RP1L1 Retinitis pigmentosa 1-like 1 protein, Homo sapiens

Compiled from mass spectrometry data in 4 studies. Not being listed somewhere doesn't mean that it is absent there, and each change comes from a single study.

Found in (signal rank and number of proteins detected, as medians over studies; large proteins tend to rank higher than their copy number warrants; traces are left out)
• Merkel cell carcinoma xenograft tumor (Homo sapiens with Mus musculus) — no. 2800 of 11000 (1 study)
• MEG-01 cells — no. 4300 of 7400 (1 study)
• D283 Med cells — no. 6400 of 9600 (1 study)

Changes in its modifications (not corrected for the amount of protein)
• S1671 phosphorylation (Q8IWN7): human D425 medulloblastoma cells | bFGF (50 ng/ml, 5 min) vs PBS, both with Prostetin pretreatment | 1.5× higher (n=3)